# Protein content of untreated mouse BV-2 microglial cells [1-317 of 6033]

BV-2 is an immortalized mouse microglial cell line, made by transforming primary microglia with a retrovirus carrying the v-raf and v-myc oncogenes. It is widely used as a stand-in for the brain's resident macrophages. These cells were cultured untreated in DMEM as the baseline for a study of how microglia respond to several kinds of nanoparticles, including reconstituted HDL, polymer particles, quantum dots and gold particles.

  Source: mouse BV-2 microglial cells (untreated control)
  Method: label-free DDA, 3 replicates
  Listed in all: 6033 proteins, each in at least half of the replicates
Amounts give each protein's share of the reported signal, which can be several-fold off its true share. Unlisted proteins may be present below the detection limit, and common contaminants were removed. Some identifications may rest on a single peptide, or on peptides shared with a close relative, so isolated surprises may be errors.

| gene | description | abundance (ppm) |
| --- | --- | --- |
| H2bc7/H2bc14/H2bc3/… | Histone H2B type 1-F/J/L | 24000 |
| H3-5/H3-3a | Histone H3.3C | 24000 |
| Eef1a1 | Elongation factor 1-alpha 1 | 21000 |
| Actg1 | Actin, cytoplasmic 2 | 15000 |
| H4c1 | Histone H4 | 15000 |
| Eno1 | Alpha-enolase | 14000 |
| H2ac20/Hist2h2aa1 | Histone H2A type 2-C | 13000 |
| Pkm | Pyruvate kinase PKM | 9200 |
| Gapdh | Glyceraldehyde-3-phosphate dehydrogenase | 8500 |
| H1-3 | Histone H1.3 | 8100 |
| Hsp90ab1 | Heat shock protein HSP 90-beta | 7800 |
| Hspa8 | Heat shock cognate 71 kDa protein | 6600 |
| Ldha | L-lactate dehydrogenase A chain | 5300 |
| Actbl2 | Beta-actin-like protein 2 | 5000 |
| Npm1 | Nucleophosmin | 4700 |
| Ppia | Peptidyl-prolyl cis-trans isomerase A | 4700 |
| Tuba1c | Tubulin alpha-1C chain | 4500 |
| Pfn1 | Profilin-1 | 4000 |
| Aldoa | Fructose-bisphosphate aldolase A | 4000 |
| Hspe1 | 10 kDa heat shock protein, mitochondrial | 3800 |
| Set | Protein SET | 3400 |
| Rpl18 | Large ribosomal subunit protein eL18 | 3300 |
| Hnrnpa2b1 | Heterogeneous nuclear ribonucleoproteins A2/B1 | 3100 |
| Cfl1 | Cofilin-1 | 3100 |
| H1-4 | Histone H1.4 | 3000 |
| Tubb4b | Tubulin beta-4B chain | 3000 |
| Hspd1 | 60 kDa heat shock protein, mitochondrial | 2900 |
| Ncl | Nucleolin | 2900 |
| Slc25a5 | ADP/ATP translocase 2 | 2900 |
| Prdx1 | Peroxiredoxin-1 | 2800 |
| Vim | Vimentin | 2800 |
| Ran | GTP-binding nuclear protein Ran | 2700 |
| Rps9 | Small ribosomal subunit protein uS4 | 2700 |
| Eno2 | Gamma-enolase | 2600 |
| Hsp90aa1 | Heat shock protein HSP 90-alpha | 2600 |
| Tubb5 | Tubulin beta-5 chain | 2500 |
| Tpi1 | Triosephosphate isomerase | 2500 |
| Rpsa | Small ribosomal subunit protein uS2 | 2400 |
| Rps28 | Small ribosomal subunit protein eS28 | 2400 |
| Gm20390 | Nucleoside diphosphate kinase | 2400 |
| Rps16 | Small ribosomal subunit protein uS9 | 2400 |
| Pgk1 | Phosphoglycerate kinase 1 | 2400 |
| H1-5 | Histone H1.5 | 2400 |
| H2az1/H2az2 | Histone H2A.Z | 2300 |
| Atp5f1b | ATP synthase F(1) complex catalytic subunit beta, mitochondrial | 2300 |
| Mif | Macrophage migration inhibitory factor | 2300 |
| Ptma | Prothymosin alpha | 2300 |
| Eif5a | Eukaryotic translation initiation factor 5A-1 | 2200 |
| Rpl6 | Large ribosomal subunit protein eL6 | 2200 |
| Hnrnpa3 | Heterogeneous nuclear ribonucleoprotein A3 | 2200 |
| Rpl14 | Large ribosomal subunit protein eL14 | 2200 |
| Rps4x | Small ribosomal subunit protein eS4 | 2100 |
| Got1 | Aspartate aminotransferase, cytoplasmic | 2100 |
| Rpl3 | Large ribosomal subunit protein uL3 | 2100 |
| Calr | Calreticulin | 2100 |
| Rpl4 | Large ribosomal subunit protein uL4 | 2100 |
| S100a4 | Protein S100-A4 | 2100 |
| Hadha | Trifunctional enzyme subunit alpha, mitochondrial | 2100 |
| Rps2 | Small ribosomal subunit protein uS5 | 2000 |
| Rps25 | Small ribosomal subunit protein eS25 | 2000 |
| Rpl13 | Large ribosomal subunit protein eL13 | 2000 |
| Tpm3 | Tropomyosin alpha-3 chain | 2000 |
| Rps6 | Small ribosomal subunit protein eS6 | 1900 |
| Rpl22 | Large ribosomal subunit protein eL22 | 1900 |
| Pdia3 | Protein disulfide-isomerase A3 | 1900 |
| Rps20 | Small ribosomal subunit protein uS10 | 1900 |
| Atp5f1a | ATP synthase F(1) complex subunit alpha, mitochondrial | 1900 |
| Rpl7 | Large ribosomal subunit protein uL30 | 1900 |
| Rps13 | Small ribosomal subunit protein uS15 | 1800 |
| Rpl11 | Large ribosomal subunit protein uL5 | 1800 |
| Mdh2 | Malate dehydrogenase, mitochondrial | 1800 |
| Rpl31 | Large ribosomal subunit protein eL31 | 1800 |
| Rps7 | Small ribosomal subunit protein eS7 | 1800 |
| Rpl27 | Large ribosomal subunit protein eL27 | 1700 |
| Pgd | 6-phosphogluconate dehydrogenase, decarboxylating | 1700 |
| Rplp0 | Large ribosomal subunit protein uL10 | 1700 |
| Eif4a1 | Eukaryotic initiation factor 4A-I | 1700 |
| Hmgb2 | High mobility group protein B2 | 1600 |
| Rps12 | Small ribosomal subunit protein eS12 | 1600 |
| Hnrnpu | Heterogeneous nuclear ribonucleoprotein U | 1600 |
| Tmsb10 | Thymosin beta-10 | 1600 |
| Eif4a3 | Eukaryotic initiation factor 4A-III | 1600 |
| Rps3 | Small ribosomal subunit protein uS3 | 1600 |
| Rpl27a | Large ribosomal subunit protein uL15 | 1600 |
| Lgals1 | Galectin-1 | 1600 |
| Eef2 | Elongation factor 2 | 1600 |
| H1-2 | Histone H1.2 | 1600 |
| Creb5 | Cyclic AMP-responsive element-binding protein 5 | 1500 |
| Ywhag | 14-3-3 protein gamma | 1500 |
| Pgam1 | Phosphoglycerate mutase 1 | 1500 |
| Rpl13a | Large ribosomal subunit protein uL13 | 1500 |
| Map3k19 | Mitogen-activated protein kinase kinase kinase 19 | 1500 |
| Rps18 | Small ribosomal subunit protein uS13 | 1500 |
| Ywhaz | 14-3-3 protein zeta/delta | 1400 |
| Rps19 | Small ribosomal subunit protein eS19 | 1400 |
| Rpl8 | Large ribosomal subunit protein uL2 | 1400 |
| Rps10 | Small ribosomal subunit protein eS10 | 1400 |
| Rplp1 | Large ribosomal subunit protein P1 | 1400 |
| Rpl7a | Large ribosomal subunit protein eL8 | 1400 |
| Ranbp1 | Ran-specific GTPase-activating protein | 1400 |
| Hspa5 | Endoplasmic reticulum chaperone BiP | 1400 |
| Tubb3 | Tubulin beta-3 chain | 1400 |
| Rplp2 | Large ribosomal subunit protein P2 | 1300 |
| Capg | Capping protein (Actin filament), gelsolin-like | 1300 |
| Lgals3 | Galectin-3 | 1300 |
| Rps3a | Small ribosomal subunit protein eS1 | 1300 |
| Eprs1 | Bifunctional glutamate/proline--tRNA ligase | 1300 |
| Rpl29 | Large ribosomal subunit protein eL29 | 1300 |
| Got2 | Aspartate aminotransferase, mitochondrial | 1300 |
| Rpl23a | Large ribosomal subunit protein uL23 | 1300 |
| Hnrnpa1 | Heterogeneous nuclear ribonucleoprotein A1 | 1300 |
| Tpm1 | Tropomyosin 1, alpha, isoform CRA_j | 1300 |
| Arhgef11 | Rho guanine nucleotide exchange factor (GEF) 11 | 1300 |
| Rpl28 | Large ribosomal subunit protein eL28 | 1200 |
| Rack1 | Small ribosomal subunit protein RACK1 | 1200 |
| Fabp5 | Fatty acid-binding protein 5 | 1200 |
| Sod1 | Superoxide dismutase [Cu-Zn] | 1200 |
| Rps11 | Small ribosomal subunit protein uS17 | 1200 |
| Hsp90b1 | Endoplasmin | 1200 |
| Rpl19 | Large ribosomal subunit protein eL19 | 1200 |
| Hnrnpk | Heterogeneous nuclear ribonucleoprotein K | 1200 |
| Vdac2 | Non-selective voltage-gated ion channel VDAC2 | 1200 |
| Ddx5 | Probable ATP-dependent RNA helicase DDX5 | 1200 |
| Gcn1 | Stalled ribosome sensor GCN1 | 1100 |
| Rpl35 | Large ribosomal subunit protein uL29 | 1100 |
| Rpl10a | Large ribosomal subunit protein uL1 | 1100 |
| Rps15a | Small ribosomal subunit protein uS8 | 1100 |
| Eef1d | Elongation factor 1-delta | 1100 |
| Srsf1 | Serine/arginine-rich splicing factor 1 | 1100 |
| Mybbp1a | Myb-binding protein 1A | 1100 |
| Tkt | Transketolase | 1100 |
| Rdx | Radixin | 1100 |
| Hmga1 | High mobility group protein HMG-I/HMG-Y | 1100 |
| Eef1b | Elongation factor 1-beta | 1100 |
| Rpl12 | Large ribosomal subunit protein uL11 | 1000 |
| Aprt | Adenine phosphoribosyltransferase | 1000 |
| Calm1/Calm2/Calm3 | Calmodulin-1 | 1000 |
| Cd68 | Macrosialin | 1000 |
| Rpl35a | Large ribosomal subunit protein eL33 | 1000 |
| Cct3 | T-complex protein 1 subunit gamma | 1000 |
| Eef1g | Elongation factor 1-gamma | 1000 |
| Tuba4a | Tubulin alpha-4A chain | 1000 |
| Sumo3 | Small ubiquitin-related modifier 3 | 1000 |
| Rpl26 | Large ribosomal subunit protein uL24 | 1000 |
| Ahnak | AHNAK nucleoprotein (desmoyokin) | 1000 |
| Pa2g4 | Proliferation-associated protein 2G4 | 990 |
| Lmna | Prelamin-A/C | 980 |
| Cct8 | T-complex protein 1 subunit theta | 980 |
| Hnrnpab | Heterogeneous nuclear ribonucleoprotein A/B | 980 |
| Pcbp2 | Poly(rC)-binding protein 2 | 970 |
| Nolc1 | Nucleolar and coiled-body phosphoprotein 1 | 970 |
| Serbp1 | SERPINE1 mRNA-binding protein 1 | 970 |
| Ybx1 | Y-box-binding protein 1 | 970 |
| Eif4a2 | Eukaryotic initiation factor 4A-II | 960 |
| Gpnmb | Transmembrane glycoprotein NMB | 950 |
| Anxa2 | Annexin A2 | 950 |
| Srsf3 | Serine/arginine-rich splicing factor 3 | 930 |
| Rpl18a | Large ribosomal subunit protein eL20 | 920 |
| Rps8 | Small ribosomal subunit protein eS8 | 920 |
| Apex1 | DNA repair nuclease/redox regulator APEX1 | 900 |
| Tgfbr1 | TGF-beta receptor type-1 | 890 |
| Nono | Non-POU domain-containing octamer-binding protein | 890 |
| Park7 | Parkinson disease protein 7 homolog | 890 |
| Rpl9 | Large ribosomal subunit protein uL6 | 880 |
| Phgdh | D-3-phosphoglycerate dehydrogenase | 880 |
| Srm | Spermidine synthase | 870 |
| Vdac1 | Voltage-dependent anion-selective channel protein 1 | 870 |
| Pcbp1 | Poly(rC)-binding protein 1 | 850 |
| Eif2s1 | Eukaryotic translation initiation factor 2 subunit 1 | 850 |
| Rpl32 | Large ribosomal subunit protein eL32 | 840 |
| Rexo2 | Oligoribonuclease, mitochondrial | 830 |
| C1qbp | Complement component 1 Q subcomponent-binding protein, mitochondrial | 820 |
| Rps14 | Small ribosomal subunit protein uS11 | 820 |
| Hnrnpc | Heterogeneous nuclear ribonucleoproteins C1/C2 | 820 |
| Cct4 | T-complex protein 1 subunit delta | 810 |
| Gdi2 | Rab GDP dissociation inhibitor beta | 810 |
| Plekhf1 | Pleckstrin homology domain-containing family F member 1 | 810 |
| Rpl5 | Large ribosomal subunit protein uL18 | 800 |
| Ddx21 | Nucleolar RNA helicase 2 | 800 |
| Srsf2 | Serine/arginine-rich splicing factor 2 | 790 |
| Tpt1 | Translationally-controlled tumor protein | 790 |
| Rpl21 | Large ribosomal subunit protein eL21 | 790 |
| Sh3bgrl3 | SH3 domain-binding glutamic acid-rich-like protein 3 | 790 |
| Ddx39a | ATP-dependent RNA helicase DDX39A | 780 |
| Coro1a | Coronin-1A | 780 |
| Canx | Calnexin | 780 |
| Psma7 | Proteasome subunit alpha type-7 | 780 |
| Pcna | Proliferating cell nuclear antigen | 770 |
| Anxa5 | Annexin A5 | 770 |
| Naca | Nascent polypeptide-associated complex subunit alpha, muscle-specific form | 760 |
| Phb2 | Prohibitin-2 | 760 |
| Ahcy | Adenosylhomocysteinase | 750 |
| Rpl23 | Large ribosomal subunit protein uL14 | 750 |
| Tagln2 | Transgelin-2 | 750 |
| Hnrnpl | Heterogeneous nuclear ribonucleoprotein L | 750 |
| Hnrnpf | Heterogeneous nuclear ribonucleoprotein F | 740 |
| Btf3 | Transcription factor BTF3 | 740 |
| Rpl36 | Large ribosomal subunit protein eL36 | 740 |
| Hdac4 | Histone deacetylase 4 | 730 |
| Rps15 | Small ribosomal subunit protein uS19 | 730 |
| Pabpc1 | Polyadenylate-binding protein 1 | 730 |
| Arhgdia | Rho GDP-dissociation inhibitor 1 | 720 |
| Ube2l3 | Ubiquitin-conjugating enzyme E2 L3 | 720 |
| Ahsa1 | Activator of 90 kDa heat shock protein ATPase homolog 1 | 720 |
| Psat1 | Phosphoserine aminotransferase | 720 |
| Rbbp7 | Histone-binding protein RBBP7 | 720 |
| Rpl38 | Large ribosomal subunit protein eL38 | 720 |
| Ccdc50 | Coiled-coil domain-containing protein 50 | 720 |
| Fus | RNA-binding protein FUS | 710 |
| Stmn1 | Stathmin | 710 |
| Rsbn1 | Lysine-specific demethylase 9 | 710 |
| St13 | Hsc70-interacting protein | 710 |
| Tcp1 | T-complex protein 1 subunit alpha | 700 |
| Ptbp1 | Polypyrimidine tract-binding protein 1 | 700 |
| Zfp292 | Zinc finger protein 292 | 690 |
| Psma5 | Proteasome subunit alpha type-5 | 680 |
| Eif5 | Eukaryotic translation initiation factor 5 | 680 |
| Aldh2 | Aldehyde dehydrogenase, mitochondrial | 680 |
| Myl6 | Myosin light polypeptide 6 | 680 |
| Rsl1d1 | Ribosomal L1 domain-containing protein 1 | 670 |
| Rpl24 | Large ribosomal subunit protein eL24 | 670 |
| Lcp1 | Plastin-2 | 660 |
| Cct6a | T-complex protein 1 subunit zeta | 660 |
| Nipsnap1 | Protein NipSnap homolog 1 | 660 |
| G3bp1 | Ras GTPase-activating protein-binding protein 1 | 660 |
| Slc25a4 | ADP/ATP translocase 1 | 650 |
| Hdgf | Hepatoma-derived growth factor | 650 |
| Gm6793 | EG627828 protein | 650 |
| Dbi | Acyl-CoA-binding protein | 650 |
| Hspa9 | Stress-70 protein, mitochondrial | 650 |
| Hnrnpm | Heterogeneous nuclear ribonucleoprotein M | 650 |
| Ddx3x | ATP-dependent RNA helicase DDX3X | 650 |
| Atp1a1 | Sodium/potassium-transporting ATPase subunit alpha-1 | 650 |
| Rpl15 | Large ribosomal subunit protein eL15 | 640 |
| Rpl17 | Large ribosomal subunit protein uL22 | 640 |
| Erh | Enhancer of rudimentary homolog | 630 |
| Nif3l1 | NIF3-like protein 1 | 630 |
| Fkbp3 | Peptidyl-prolyl cis-trans isomerase FKBP3 | 630 |
| Ube2v1 | Ubiquitin-conjugating enzyme E2 variant 1 | 630 |
| Rps23 | Small ribosomal subunit protein uS12 | 630 |
| Vat1 | Synaptic vesicle membrane protein VAT-1 homolog | 620 |
| Pebp1 | Phosphatidylethanolamine-binding protein 1 | 620 |
| Psma1 | Proteasome subunit alpha type-1 | 620 |
| Rps27 | Small ribosomal subunit protein eS27 | 610 |
| Cltc | Clathrin heavy chain 1 | 610 |
| Phb1 | Prohibitin 1 | 610 |
| Stip1 | Stress-induced-phosphoprotein 1 | 610 |
| Ppib | Peptidyl-prolyl cis-trans isomerase B | 600 |
| Rpl34 | Large ribosomal subunit protein eL34 | 600 |
| Cs | Citrate synthase, mitochondrial | 600 |
| Syncrip | Heterogeneous nuclear ribonucleoprotein Q | 590 |
| Psma3 | Proteasome subunit alpha type-3 | 590 |
| Slc25a3 | Solute carrier family 25 member 3 | 590 |
| Cct7 | T-complex protein 1 subunit eta | 590 |
| Ppid | Peptidyl-prolyl cis-trans isomerase D | 590 |
| Shmt2 | Serine hydroxymethyltransferase, mitochondrial | 580 |
| Rac1 | RAS-related C3 botulinum substrate 1, isoform CRA_a | 580 |
| Hspa4 | Heat shock 70 kDa protein 4 | 580 |
| Rpn1 | Dolichyl-diphosphooligosaccharide--protein glycosyltransferase subunit 1 | 580 |
| Hmgb1 | High mobility group protein B1 | 580 |
| Rpl10 | Large ribosomal subunit protein uL16 | 580 |
| Gnb2 | Guanine nucleotide-binding protein G(I)/G(S)/G(T) subunit beta-2 | 580 |
| Lrpprc | Leucine-rich PPR motif-containing protein, mitochondrial | 580 |
| Cct2 | T-complex protein 1 subunit beta | 580 |
| Rps26 | Small ribosomal subunit protein eS26 | 580 |
| Actn4 | Alpha-actinin-4 | 580 |
| Pdia6 | Protein disulfide-isomerase A6 | 570 |
| S100a6 | Protein S100-A6 | 570 |
| P4hb | Protein disulfide-isomerase | 570 |
| Eif3j1 | Eukaryotic translation initiation factor 3 subunit J-A | 570 |
| Cox4i1 | Cytochrome c oxidase subunit 4 isoform 1, mitochondrial | 570 |
| Gart | Trifunctional purine biosynthetic protein adenosine-3 | 570 |
| Fasn | Fatty acid synthase | 570 |
| Sf3b1 | Splicing factor 3B subunit 1 | 560 |
| Rpn2 | Dolichyl-diphosphooligosaccharide--protein glycosyltransferase subunit 2 | 560 |
| Nap1l1 | Nucleosome assembly protein 1-like 1 | 560 |
| Foxk1 | Forkhead box protein K1 | 560 |
| Mdh1 | Malate dehydrogenase, cytoplasmic | 560 |
| Rps21 | Small ribosomal subunit protein eS21 | 560 |
| Khsrp | Far upstream element-binding protein 2 | 560 |
| G6pdx | Glucose-6-phosphate 1-dehydrogenase X | 560 |
| Qars1 | Glutamine--tRNA ligase | 560 |
| Tardbp | TAR DNA-binding protein 43 | 550 |
| Idh3a | Isocitrate dehydrogenase [NAD] subunit alpha, mitochondrial | 550 |
| Pex3 | Peroxisomal biogenesis factor 3 | 550 |
| Taldo1 | Transaldolase | 550 |
| Tubb2a | Tubulin beta-2A chain | 550 |
| Rab7a | Ras-related protein Rab-7a | 550 |
| Pmpca | Mitochondrial-processing peptidase subunit alpha | 550 |
| Clip2 | CAP-Gly domain-containing linker protein 2 | 540 |
| Esd | S-formylglutathione hydrolase | 540 |
| Psma4 | Proteasome subunit alpha type-4 | 540 |
| Prdx6 | Peroxiredoxin-6 | 530 |
| Atic | Bifunctional purine biosynthesis protein ATIC | 530 |
| Oxct1 | Succinyl-CoA:3-ketoacid coenzyme A transferase 1, mitochondrial | 530 |
| Ccdc134 | Coiled-coil domain-containing protein 134 | 530 |
| Sec61b | Protein transport protein Sec61 subunit beta | 520 |
| Eif4b | Eukaryotic translation initiation factor 4B | 520 |
| Atp5c1 | ATP synthase subunit gamma | 520 |
| Elavl1 | ELAV-like protein 1 | 520 |
| Eif4g1 | Eukaryotic translation initiation factor 4 gamma 1 | 510 |
| Hprt1 | Hypoxanthine-guanine phosphoribosyltransferase | 510 |
| Mthfd1 | C-1-tetrahydrofolate synthase, cytoplasmic | 510 |
| Prdx2 | Peroxiredoxin-2 | 510 |
| Rnh1 | Ribonuclease inhibitor | 510 |
| Eif2s3x | Eukaryotic translation initiation factor 2 subunit 3, X-linked | 510 |
| Tmpo | Lamina-associated polypeptide 2, isoforms alpha/zeta | 510 |
| Rtn4 | Reticulon-4 | 510 |
| Rab1a | Ras-related protein Rab-1A | 510 |
| Hnrnph2 | Heterogeneous nuclear ribonucleoprotein H2 | 510 |
| Ywhae | 14-3-3 protein epsilon | 510 |
| Ssb | Lupus La protein homolog | 510 |
| Msn | Moesin | 510 |
| Gpi | Glucose-6-phosphate isomerase | 510 |
| Rab11b | Ras-related protein Rab-11B | 500 |
| Vars1 | Valine--tRNA ligase | 500 |
| Rcc2 | Protein RCC2 | 500 |

Most of the top of the list is the usual core of a proliferating cultured cell: core histones, elongation factor 1-alpha, cytoplasmic actin and tubulins, chaperones such as HSP90 and HSC70, and a full run of glycolytic enzymes (Eno1, Pkm, Gapdh, Ldha, Aldoa, Tpi1, Pgk1). This fits the strongly glycolytic metabolism of transformed cell lines. Vimentin also ranks high, as expected for a cell of myeloid origin.